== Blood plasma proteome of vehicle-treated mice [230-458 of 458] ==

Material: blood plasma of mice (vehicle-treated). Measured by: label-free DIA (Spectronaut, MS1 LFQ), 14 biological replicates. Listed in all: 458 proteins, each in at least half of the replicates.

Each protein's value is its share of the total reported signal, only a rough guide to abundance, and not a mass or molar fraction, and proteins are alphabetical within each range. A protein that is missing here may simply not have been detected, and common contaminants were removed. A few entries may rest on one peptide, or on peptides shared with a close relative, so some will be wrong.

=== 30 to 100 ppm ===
A2m
Adgrf5
Amy2a5
Apoc2
Apoc4
Apof
Bpgm
Ca1
Ccl8
Cdh1
Cela1
Ckm
Col1a2
Colec11
Cst3
Ctbs
Ctrb1
Cycs
Dock2
F7
Fabp5
Gapdh
Ggh
Gpx1
Gsto1
H2-K1
Hamp
Hspa5
Hspa8
Icam1
Igfbp3
Igfbp4
Ighv1-61
Igkv2-112
Il18bp
Krtdap
Ldha
Ltf
Lyz2
Man1a1
Mertk
Mmp2
P01629 – Ig kappa chain V-II region 2S1.3
Pcyox1
Pebp1
Pf4
Postn
Ppic
Psma5
Psma7
Psmb5
Scgb1a1
Sell
Slc16a7
Sod1
Tars3
Tpi1
Tubb4b/Tubb5
Txn

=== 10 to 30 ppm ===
Abracl
Adgre5
Aldoa
Anpep
Antxr2
Apoa5
Blvrb
Bpifa2
Ca3
Calm1
Cd44
Cd55
Cdh5
Ces2a
Ces3a
Cgref1
Chmp5
Clec11a
Col3a1
Colec10
Ctsa
Ctsd
Ctss
Ctsz
Dkk3
Dpep2
Dspp
Eef1a1/Eef1a2
Eif5a/Eif5a2
Eno3
Enpp2
Erap1
Fabp3
Fap
Fasn
Fbln5
Flt4
Ghr
Gnptg
Gp5
Gstp1/Gstp2
Igfbp2
Iglc3
Il1r2
Kif27
L1cam
Lamp1
Lamp2
Lap3
Lcp1
Lipc
Loxl1
Lrp1
Mcam
Me1
Mfap4
Minpp1
Napsa
Ncam1
Nme2
Nrp1
Nucb1
Obp1a
P01626 – Ig kappa chain V-II region MOPC 167
P01819 – Ig heavy chain V region MOPC 141
P10404 – MLV-related proviral Env polyprotein
Pdgfra
Pgk1
Pigr
Plxdc2
Ppia
Prdx1
Psma1
Psma2
Psma3
Psma4
Psma6
Psmb1
Psmb2
Psmb6
Psmb7
Ptprg
Ran
Reg3b
Retnla
Rnase4
S100a9
Scgb2b20
Sftpb
Sparcl1
Spp1
Tfpi
Tgfbi
Timp2
Tln1
Tnc
Tuba1b
Ubb/Ubc/Rps27a/…
Umod
Usp9x
Vasn
Vcl
Vcp
Ywhaz

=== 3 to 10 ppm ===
Acly
Adam28
Adh1
Aspn
Cand1
Capns1
Cat
Cdh13
Crisp1
Dsg2
Fam20c
Ganab
Gda
Glo1
Gm2a
Gpi
Gsta4
Gstm1
H6pd
Hsp90b1
Hspg2
Il2rg
Itgb2
Lpl
Mdh1
Met
Mif
Mstn
P01637 – Ig kappa chain V-V region T1
Pcdh12
Pdia3
Pecam1
Plod1
Pmpcb
Prdx6
Procr
Psmb3
Psmb4
Reg3g
Reln
Scgb2b2
Slc3a2
Taldo1
Tkt
Tubb1
Vwf
Ywhae

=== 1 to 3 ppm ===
Adsl
Ak1
Alad
Capn2
Erbin
Gltpd2
Ldhc
Nid1
Scgb2b24
Serpina11
Syne2
Ywhaq

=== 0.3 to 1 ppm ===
Actr3b/Actr3
Cap1
Islr
Ldhb
Nasp

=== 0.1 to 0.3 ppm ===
Pgp

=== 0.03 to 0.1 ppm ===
Uchl1